# Mus musculus Protein Shroom3 (Shroom3)

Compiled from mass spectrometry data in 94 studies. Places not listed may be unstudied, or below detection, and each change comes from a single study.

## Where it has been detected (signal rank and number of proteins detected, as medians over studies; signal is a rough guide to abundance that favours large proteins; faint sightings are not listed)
femur — rank 350 of 6200 (1 study)
forearm bone — rank 420 of 6400 (1 study)
pelvis — rank 440 of 6100 (1 study)
calvaria — rank 690 of 4600 (1 study)
glomeruli — rank 1000 of 9700 (1 study)
colon epithelial cells — rank 1000 of 6800 (3 studies, 840 to 3000)
colon epithelium (Mus musculus with Citrobacter rodentium) — rank 1200 of 6300 (1 study)
intestinal crypts — rank 1000 of 4100 (1 study)
podocytes — rank 1400 of 5500 (2 studies, 810 to 2000)
lung fibroblasts — rank 2000 of 7100 (1 study)
granulosa cells — rank 1400 of 3200 (1 study)
intestine — rank 2300 of 7600 (3 studies, 2000 to 3900)
glomerulus — rank 2300 of 7400 (2 studies, 1400 to 3200)
cardiomyocytes — rank 1600 of 3500 (2 studies, 260 to 3000)
mIMCD3 cells — rank 2200 of 5400 (1 study)
cortical GFP-negative cells — rank 2100 of 4700 (1 study)
lung — rank 2500 of 6300 (14 studies, middle half 1400 to 3000)
MIN6 cells — rank 2900 of 8300 (1 study)
heart — rank 2300 of 4900 (5 studies, 1800 to 4300)
colon (Mus musculus with Citrobacter rodentium) — rank 2400 of 4700 (1 study)
mini-oocytes — rank 2700 of 6000 (1 study)
subcutaneous adipose tissue — rank 3300 of 8700 (1 study)
jejunum — rank 3100 of 7600 (2 studies, 2000 to 4200)
distal colon — rank 2700 of 6000 (1 study)
ileum — rank 2800 of 6100 (1 study)
aorta — rank 2300 of 4000 (2 studies, 2300 to 2400)
round spermatids — rank 3200 of 7000 (1 study)
proximal colon — rank 3000 of 5900 (1 study)
visceral adipose tissue — rank 3700 of 8700 (1 study)
stomach — rank 3500 of 7700 (3 studies, 3000 to 3900)
large intestine — rank 3400 of 7300 (1 study)
lung tumor — rank 3100 of 5500 (1 study)
testis — rank 3600 of 7200 (2 studies, 2700 to 4500)
embryonic fibroblasts — rank 3600 of 6900 (2 studies, 2000 to 5300)
embryonic stem cells — rank 3300 of 5500 (6 studies, 1900 to 5300)
small intestine — rank 3200 of 5200 (1 study)
hepatocytes — rank 4000 of 7700 (2 studies, 3700 to 4200)
spleen — rank 3900 of 7300 (2 studies, 2600 to 5100)
cortical astrocytes — rank 3700 of 6500 (1 study)
spinal cord neural stem cells — rank 3400 of 5400 (1 study)
somites — rank 4100 of 7500 (1 study)
blastocyst — rank 3400 of 5100 (2 studies, 2700 to 4000)
kidney — rank 4300 of 8100 (4 studies, 3000 to 5800)
MH22a cells — rank 4000 of 6300 (1 study)
kidney glomerulus — rank 4900 of 8800 (1 study)
intestinal epithelial cells — rank 4600 of 7300 (1 study)
thoracic aorta — rank 4800 of 7900 (1 study)
pancreas — rank 5000 of 7900 (1 study)
cortical neurons — rank 4700 of 6900 (1 study)
anterior presomitic mesoderm — rank 5000 of 7500 (1 study)
hepatoma cells — rank 5400 of 8600 (1 study)
spermatocytes — rank 4900 of 7000 (1 study)
liver — rank 6400 of 11000 (1 study)
colon — rank 6100 of 9400 (2 studies, 5800 to 6400)
pancreatic islets — rank 5800 of 8500 (2 studies, 5800 to 5900)

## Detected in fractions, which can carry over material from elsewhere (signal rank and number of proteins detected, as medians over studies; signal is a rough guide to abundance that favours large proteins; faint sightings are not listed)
lung, nuclear extract — rank 2200 of 7400 (1 study)

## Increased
blastocyst vs full-grown oocyte, in blastocysts from C57BL/6J female x PWK/PhJ male mice, cultured in vitro from 8-cell embryos vs full-grown oocytes of C57BL/6J female mice: quantified only in Blastocyst (n=2)
T-cadherin siRNA vs control siRNA, in C2C12 mouse myotubes: 1.7-fold (n=4)
24 h of epiblast-like cell induction vs untreated, in mouse embryonic stem cells (E14TG2a) differentiated towards epiblast-like cells: 1.9-fold (n=4)
48 h of epiblast-like cell induction vs untreated, in mouse embryonic stem cells (E14TG2a) differentiated towards epiblast-like cells: 1.8-fold (n=4)
72 h of epiblast-like cell induction vs untreated, in mouse embryonic stem cells (E14TG2a) differentiated towards epiblast-like cells: 2.9-fold (n=4)
Lsd1 knockout vs wild type, in mouse CCE embryonic stem cells: 1.5-fold (n=4)
epiblast-like cells (48 h differentiation) vs naive embryonic stem cells, both wild type, in epiblast-like cells differentiated for 48 h from mouse J1 embryonic stem cells vs naive mouse J1 embryonic stem cells cultured in 2i/LIF: 3.9-fold (n=3)
transverse aortic constriction (7 days) vs sham surgery (7 days), in heart tissue of adult mice: 1.4-fold (n=4)
Barth syndrome model vs wild type, both given solvent, in heart tissue of mice: quantified only in Barth model (n=3)
Rbm20-R636Q homozygous (DCM) vs wild type, both given PBS, in hearts of mice: 1.3-fold (n=4)
wild-type Citrobacter rodentium infection vs uninfected, in intestinal epithelial cells isolated from the colon of mice: 1.4-fold (n=2)
Foxn1 overexpression vs GFP control, both in normoxia, in cultured mouse keratinocytes co-cultured with dermal fibroblasts: 1.6-fold
hepatocyte Tsc1 knockout with RagA GTP vs wild type, in livers of adult female mice after 24 h fasting: 1.7-fold (n=4)
tirapazamine-resistant subline (kept in 5 µM tirapazamine) vs parental line, in mouse MH22a hepatoma cells: 1.5-fold (n=3)
4F mini-oocytes (day 21) vs in vivo fully grown oocytes, in oocyte-like cells (mini-oocytes) induced in culture from mouse embryonic stem cells vs fully grown oocytes collected from ovaries of mice: 4.6-fold (n=3)
8F mini-oocytes (day 21) vs in vivo fully grown oocytes, in oocyte-like cells (mini-oocytes) induced in culture from mouse embryonic stem cells vs fully grown oocytes collected from ovaries of mice: 2.9-fold (n=3)
CpG vs mock, in MutuDC dendritic cell line from mouse: 2.5-fold (n=3)
postnatal day 5 vs day 2, in oocytes isolated from mouse ovaries: 3.9-fold (n=6)
early diplotene vs late pachytene spermatocytes, in sorted male germ cells from mouse testis: 1.5-fold (n=3)

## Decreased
4 weeks vs 1 week of age, in brain of C57BL/6J mice: 1.8-fold (n=9)
wild-type LSD1 rescue vs Lsd1 knockout, in mouse CCE embryonic stem cells: 1.4-fold (n=4)
catalytic-mutant LSD1 (A540E/K662A) rescue vs Lsd1 knockout, in mouse CCE embryonic stem cells: 1.7-fold (n=4)
6-AN/Cys@ZIF-8 (24 h) vs untreated, in mouse Hepa1-6 hepatoma cells: 1.6-fold (n=4)
differentiated (Wnt inhibition, IWP-2) vs crypt-like (Wnt stimulation, CHIR99021), in mini-gut organoids grown in Matrigel from mouse Lgr5+ intestinal stem cells: quantified only in Crypt-like (n=3)
osmotic stress (sucrose 450 mosm/L, 24 h) vs control medium, both mock transfected, in mouse embryonic fibroblast (MEF) cells: 2.7-fold (n=5)
osmotic stress (sucrose 450 mosm/L, 24 h) vs control medium, both Bpgm knockdown, in mouse embryonic fibroblast (MEF) cells: 1.8-fold (n=5)

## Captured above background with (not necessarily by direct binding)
HDAC1-FLAG pull-down vs control pull-down, in anti-FLAG pull-downs from mouse embryonic fibroblasts: 2-fold (n=4)
BirA*-LSD1 pull-down vs BirA*-NLS, retinoic acid for 24 h, in streptavidin pull-downs from mouse embryonic stem cells stably expressing BirA* fusion proteins: 4.2-fold (n=4)
BRD2 (anti-mAID) pull-down vs IgG control, in anti-mAID pull-downs from nuclear extracts of mouse embryonic stem cells with endogenous BRD2-mAID-V5: quantified only in BRD2 pull-down (n=3)

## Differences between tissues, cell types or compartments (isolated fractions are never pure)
GFP-positive interneurons vs GFP-negative cells, both sham, in Mus musculus: 1.9-fold lower (n=6)
kidney vs liver, ZT7, in Mus musculus nuclear extract: 2.8-fold higher (n=3)
lung vs liver, ZT7, in Mus musculus nuclear extract: 7.1-fold higher (n=3)
lung vs liver, ZT10, in Mus musculus nuclear extract: 6.4-fold higher (n=3)

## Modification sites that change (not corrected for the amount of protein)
S1063 phosphorylation (UID97226): 0.1 Gy X-rays vs unirradiated, 0.5 h after irradiation, in mouse IB10 embryonic stem cells: 1.6-fold lower (n=6)
S1161 phosphorylation (Q9QXN0): 4OHT induction of cRAF-ErT2 (2 h) vs non-induced, both with DMSO, in Erk1-knockout, Erk2-null mouse embryonic stem cells expressing analogue-sensitive Erk2 Q103A and inducible cRAF-ErT2: 2.9-fold higher (n=3)
S1161 phosphorylation (Q9QXN0): 1-NM-PP1 vs DMSO pretreatment, both with 4OHT induction, in Erk1-knockout, Erk2-null mouse embryonic stem cells expressing analogue-sensitive Erk2 Q103A and inducible cRAF-ErT2: 2.3-fold lower (n=3)
S1162 phosphorylation (Q9QXN0): 4OHT induction of cRAF-ErT2 (2 h) vs non-induced, both with DMSO, in Erk1-knockout, Erk2-null mouse embryonic stem cells expressing analogue-sensitive Erk2 Q103A and inducible cRAF-ErT2: 2.5-fold higher (n=3)
S1162 phosphorylation (Q9QXN0): 1-NM-PP1 vs DMSO pretreatment, both with 4OHT induction, in Erk1-knockout, Erk2-null mouse embryonic stem cells expressing analogue-sensitive Erk2 Q103A and inducible cRAF-ErT2: 2.8-fold lower (n=3)
S1217 phosphorylation (Q9QXN0): 4OHT induction of cRAF-ErT2 (2 h) vs non-induced, both with DMSO, in Erk1-knockout, Erk2-null mouse embryonic stem cells expressing analogue-sensitive Erk2 Q103A and inducible cRAF-ErT2: 1.7-fold higher (n=3)
S1217 phosphorylation (Q9QXN0): 1-NM-PP1 vs DMSO pretreatment, both with 4OHT induction, in Erk1-knockout, Erk2-null mouse embryonic stem cells expressing analogue-sensitive Erk2 Q103A and inducible cRAF-ErT2: 1.5-fold lower (n=3)
S1219 phosphorylation (Q9QXN0): 4OHT induction of cRAF-ErT2 (2 h) vs non-induced, both with DMSO, in Erk1-knockout, Erk2-null mouse embryonic stem cells expressing analogue-sensitive Erk2 Q103A and inducible cRAF-ErT2: 1.5-fold higher (n=3)
S1484 phosphorylation (Q9QXN0): 32 °C vs 37 °C, both in 350 mOsm/l medium, in quiescent primary lung fibroblasts from mice, grown to confluence in culture: 1.7-fold higher (n=2)
S1617 phosphorylation (Q9QXN0): etoposide (0.5 µM, 4 h) vs untreated, in mouse embryonic stem cells grown in SILAC medium: 1.8-fold higher (n=2)
S212 phosphorylation (Q9QXN0): 32 °C vs 37 °C, both in 350 mOsm/l medium, in quiescent primary lung fibroblasts from mice, grown to confluence in culture: 1.6-fold higher (n=2)
S245 phosphorylation (Q9QXN0): 72 h of epiblast-like cell induction vs untreated, in mouse embryonic stem cells (E14TG2a) differentiated towards epiblast-like cells: 4.3-fold higher (n=4)
S439 phosphorylation (Q9QXN0): 72 h of epiblast-like cell induction vs untreated, in mouse embryonic stem cells (E14TG2a) differentiated towards epiblast-like cells: 3.1-fold higher (n=4)
S439 phosphorylation (Q9QXN0): 32 °C vs 37 °C, both in 350 mOsm/l medium, in quiescent primary lung fibroblasts from mice, grown to confluence in culture: 1.4-fold higher (n=2)
S439 and/or S443 phosphorylation (Q9QXN0): Fgfr2 lacking exon 18 overexpression vs GFP, in mouse NMuMG mammary epithelial cells stably expressing the indicated construct: quantified only in GFP control (n=4)
S443 phosphorylation (Q9QXN0): 72 h of epiblast-like cell induction vs untreated, in mouse embryonic stem cells (E14TG2a) differentiated towards epiblast-like cells: 2.6-fold higher (n=4)
S663 phosphorylation (Q9QXN0): etoposide (0.5 µM, 4 h) vs untreated, in mouse embryonic stem cells grown in SILAC medium: 1.9-fold higher (n=2)
S755 phosphorylation (Q9QXN0): 4OHT induction of cRAF-ErT2 (2 h) vs non-induced, both with DMSO, in Erk1-knockout, Erk2-null mouse embryonic stem cells expressing analogue-sensitive Erk2 Q103A and inducible cRAF-ErT2: 4.5-fold higher (n=3)
S755 phosphorylation (Q9QXN0): 1-NM-PP1 vs DMSO pretreatment, both with 4OHT induction, in Erk1-knockout, Erk2-null mouse embryonic stem cells expressing analogue-sensitive Erk2 Q103A and inducible cRAF-ErT2: 4-fold lower (n=3)
S756 phosphorylation (Q9QXN0): 4OHT induction of cRAF-ErT2 (2 h) vs non-induced, both with DMSO, in Erk1-knockout, Erk2-null mouse embryonic stem cells expressing analogue-sensitive Erk2 Q103A and inducible cRAF-ErT2: 5.9-fold higher (n=3)
S756 phosphorylation (Q9QXN0): 1-NM-PP1 vs DMSO pretreatment, both with 4OHT induction, in Erk1-knockout, Erk2-null mouse embryonic stem cells expressing analogue-sensitive Erk2 Q103A and inducible cRAF-ErT2: 4.6-fold lower (n=3)
S969 phosphorylation (Q9QXN0): 24 h of epiblast-like cell induction vs untreated, in mouse embryonic stem cells (E14TG2a) differentiated towards epiblast-like cells: 3.1-fold higher (n=4)
T243 phosphorylation (Q9QXN0): 72 h of epiblast-like cell induction vs untreated, in mouse embryonic stem cells (E14TG2a) differentiated towards epiblast-like cells: 3.5-fold higher (n=4)
T434 and/or S443 phosphorylation (Q9QXN0): 32 °C vs 37 °C, both in 350 mOsm/l medium, in quiescent primary lung fibroblasts from mice, grown to confluence in culture: 1.9-fold higher (n=2)
T909 phosphorylation (Q9QXN0): 4OHT induction of cRAF-ErT2 (2 h) vs non-induced, both with DMSO, in Erk1-knockout, Erk2-null mouse embryonic stem cells expressing analogue-sensitive Erk2 Q103A and inducible cRAF-ErT2: 1.7-fold lower (n=3)
T909 phosphorylation (Q9QXN0): 450 mOsm/l medium vs 350 mOsm/l control, both at 37 °C, in quiescent primary lung fibroblasts from mice, grown to confluence in culture: 1.5-fold lower (n=2)
T909 phosphorylation (Q9QXN0): 32 °C vs 37 °C, both in 350 mOsm/l medium, in quiescent primary lung fibroblasts from mice, grown to confluence in culture: 1.3-fold higher (n=2)